Replicatively aged versus young Saccharomyces cerevisiae cells under calorie restriction

Calorie restriction in yeast is done by lowering glucose in the medium, here from 2% to 0.05%, and it extends how many times a mother cell can divide. Old mother cells grown under this restriction were isolated by surface biotin labelling and repeated sorting, and they were compared with young cells from the same restricted cultures.

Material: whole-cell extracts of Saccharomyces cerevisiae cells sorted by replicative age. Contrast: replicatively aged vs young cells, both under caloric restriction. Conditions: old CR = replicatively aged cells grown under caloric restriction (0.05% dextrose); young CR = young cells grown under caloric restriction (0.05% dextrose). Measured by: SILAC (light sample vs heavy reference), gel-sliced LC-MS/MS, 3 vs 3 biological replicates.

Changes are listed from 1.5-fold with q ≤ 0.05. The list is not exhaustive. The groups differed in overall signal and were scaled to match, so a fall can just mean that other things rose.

Of 3097 proteins tested, 28 were higher and 33 lower in “old CR” than in “young CR”.

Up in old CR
{"Gene name": "OSW7", "Fold": "35-fold", "Consistent replicates": "3/3", "q": 0.05}
{"Gene name": "GND2", "Fold": "31-fold", "Consistent replicates": "3/3", "q": 0.02}
{"Gene name": "TKL2", "Fold": "25-fold", "Consistent replicates": "3/3", "q": 0.05}
{"Gene name": "AMS1", "Fold": "16-fold", "Consistent replicates": "3/3", "q": 0.02}
{"Gene name": "MET3", "Fold": "13-fold", "Consistent replicates": "3/3", "q": 0.04}
{"Gene name": "SSA3", "Fold": "10-fold", "Consistent replicates": "3/3", "q": 0.03}
{"Gene name": "HSP26", "Fold": "9.4-fold", "Consistent replicates": "3/3", "q": 0.01}
{"Gene name": "PFF1", "Fold": "8.9-fold", "Consistent replicates": "3/3", "q": 0.01}
{"Gene name": "CTT1", "Fold": "7.1-fold", "Consistent replicates": "3/3", "q": 0.04}
{"Gene name": "CPA2", "Fold": "5.8-fold", "Consistent replicates": "3/3", "q": 0.02}
{"Gene name": "SGT1", "Fold": "5.7-fold", "Consistent replicates": "3/3", "q": 0.05}
{"Gene name": "NNR2", "Fold": "5.6-fold", "Consistent replicates": "3/3", "q": 0.04}
{"Gene name": "BRR2", "Fold": "5.5-fold", "Consistent replicates": "3/3", "q": 0.04}
{"Gene name": "NQM1", "Fold": "5.5-fold", "Consistent replicates": "3/3", "q": 0.04}
{"Gene name": "YNL115C", "Fold": "5.4-fold", "Consistent replicates": "3/3", "q": 0.03}
{"Gene name": "APE1", "Fold": "5.1-fold", "Consistent replicates": "3/3", "q": 0.04}
{"Gene name": "PRB1", "Fold": "4.8-fold", "Consistent replicates": "3/3", "q": 0.04}
{"Gene name": "PUF6", "Fold": "4.6-fold", "Consistent replicates": "3/3", "q": 0.05}
{"Gene name": "SSE2", "Fold": "4.4-fold", "Consistent replicates": "3/3", "q": 0.04}
{"Gene name": "ALD3", "Fold": "3.9-fold", "Consistent replicates": "3/3", "q": 0.04}
{"Gene name": "SSA4", "Fold": "3.9-fold", "Consistent replicates": "3/3", "q": 0.03}
{"Gene name": "MET10", "Fold": "3.6-fold", "Consistent replicates": "3/3", "q": 0.05}
{"Gene name": "ACC1", "Fold": "3.6-fold", "Consistent replicates": "3/3", "q": 0.03}
{"Gene name": "PCS60", "Fold": "3.5-fold", "Consistent replicates": "3/3", "q": 0.03}
{"Gene name": "DAP2", "Fold": "3-fold", "Consistent replicates": "3/3", "q": 0.04}
{"Gene name": "OCT1", "Fold": "2.9-fold", "Consistent replicates": "3/3", "q": 0.05}
{"Gene name": "HSP78", "Fold": "2.7-fold", "Consistent replicates": "3/3", "q": 0.04}
{"Gene name": "CAM1", "Fold": "2.7-fold", "Consistent replicates": "3/3", "q": 0.04}

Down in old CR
{"Gene name": "CPP1", "Fold": "42-fold", "Consistent replicates": "3/3", "q": 0.02}
{"Gene name": "SCD6", "Fold": "34-fold", "Consistent replicates": "3/3", "q": 0.02}
{"Gene name": "SYN8", "Fold": "33-fold", "Consistent replicates": "3/3", "q": 0.04}
{"Gene name": "PET191", "Fold": "25-fold", "Consistent replicates": "2/2", "q": 0.04}
{"Gene name": "AIM21", "Fold": "25-fold", "Consistent replicates": "3/3", "q": 0.02}
{"Gene name": "ASM4", "Fold": "19-fold", "Consistent replicates": "3/3", "q": 0.04}
{"Gene name": "IGO2", "Fold": "18-fold", "Consistent replicates": "2/2", "q": 0.04}
{"Gene name": "YLR257W", "Fold": "16-fold", "Consistent replicates": "3/3", "q": 0.02}
{"Gene name": "YPR010C-A", "Fold": "11-fold", "Consistent replicates": "3/3", "q": 0.05}
{"Gene name": "CTS1", "Fold": "10-fold", "Consistent replicates": "3/3", "q": 0.04}
{"Gene name": "DDR48", "Fold": "9.7-fold", "Consistent replicates": "3/3", "q": 0.04}
{"Gene name": "NUP60", "Fold": "9.4-fold", "Consistent replicates": "3/3", "q": 0.04}
{"Gene name": "TDA1", "Fold": "8.6-fold", "Consistent replicates": "3/3", "q": 0.04}
{"Gene name": "SNC2", "Fold": "7.4-fold", "Consistent replicates": "3/3", "q": 0.01}
{"Gene name": "SUR7", "Fold": "6.9-fold", "Consistent replicates": "3/3", "q": 0.04}
{"Gene name": "TOM20", "Fold": "6.7-fold", "Consistent replicates": "3/3", "q": 0.03}
{"Gene name": "YHB1", "Fold": "6.1-fold", "Consistent replicates": "3/3", "q": 0.01}
{"Gene name": "CUE1", "Fold": "5.8-fold", "Consistent replicates": "3/3", "q": 0.05}
{"Gene name": "CBP4", "Fold": "5.5-fold", "Consistent replicates": "3/3", "q": 0.04}
{"Gene name": "SNC1", "Fold": "5.5-fold", "Consistent replicates": "3/3", "q": 0.04}
{"Gene name": "MRP13", "Fold": "5.4-fold", "Consistent replicates": "3/3", "q": 0.05}
{"Gene name": "ZEO1", "Fold": "5.1-fold", "Consistent replicates": "3/3", "q": 0.04}
{"Gene name": "CPA1", "Fold": "5-fold", "Consistent replicates": "3/3", "q": 0.04}
{"Gene name": "MCM6", "Fold": "4.9-fold", "Consistent replicates": "3/3", "q": 0.04}
{"Gene name": "MIC19", "Fold": "4.3-fold", "Consistent replicates": "3/3", "q": 0.04}
{"Gene name": "RAS1", "Fold": "4.3-fold", "Consistent replicates": "3/3", "q": 0.05}
{"Gene name": "DEF1", "Fold": "3.9-fold", "Consistent replicates": "3/3", "q": 0.05}
{"Gene name": "NUP1", "Fold": "3.5-fold", "Consistent replicates": "3/3", "q": 0.05}
{"Gene name": "AAH1", "Fold": "3.5-fold", "Consistent replicates": "3/3", "q": 0.05}
{"Gene name": "TIF3", "Fold": "2.9-fold", "Consistent replicates": "3/3", "q": 0.05}
{"Gene name": "LIA1", "Fold": "2.6-fold", "Consistent replicates": "3/3", "q": 0.04}
{"Gene name": "RNR1", "Fold": "2.5-fold", "Consistent replicates": "3/3", "q": 0.04}
{"Gene name": "APA1", "Fold": "2.5-fold", "Consistent replicates": "3/3", "q": 0.05}

Heat shock proteins (SSA3, SSA4, HSP26, SSE2, HSP78) and catalase CTT1 rise in old cells. The pentose phosphate enzymes GND2 and TKL2 and vacuolar proteases (PRB1, APE1, PFF1) also rise, pointing to stress responses and proteolysis. Old and young cells went through different numbers of sorting rounds.